**DDX21 – RNA helicase, Gallus gallus**

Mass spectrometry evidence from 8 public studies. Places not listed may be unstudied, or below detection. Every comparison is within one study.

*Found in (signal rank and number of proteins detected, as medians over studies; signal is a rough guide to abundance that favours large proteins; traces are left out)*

chondrogenic micromass culture: no. 220 of 5900 (1 study)
DT40 cells: no. 240 of 4100 (1 study)
midbrain: no. 460 of 5800 (1 study)
bursa of Fabricius (Gallus gallus with Reticuloendotheliosis virus): no. 490 of 5600 (1 study)
embryonic fibroblasts: no. 600 of 2300 (1 study)
liver: no. 2700 of 5300 (1 study)
brain: no. 3800 of 6300 (1 study)

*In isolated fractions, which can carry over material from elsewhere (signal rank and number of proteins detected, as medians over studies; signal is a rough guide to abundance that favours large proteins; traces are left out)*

DT40 cells, chromatin: no. 36 of 4200 (1 study)

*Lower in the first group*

day 15 vs day 1 of chondrogenic culture [chondrogenic micromass cultures from chicken embryonic limb bud chondroprogenitor cells]: 2.6x (n=3)
day 6 vs day 1 of chondrogenic culture [chondrogenic micromass cultures from chicken embryonic limb bud chondroprogenitor cells]: 3x (n=3)

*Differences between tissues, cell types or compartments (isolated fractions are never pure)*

migrasomes (collagen) vs cell body [Gallus gallus embryo cells]: 2.4x lower (n=3)
migrasomes (trypsin) vs cell body [Gallus gallus embryo cells]: 2x lower (n=2)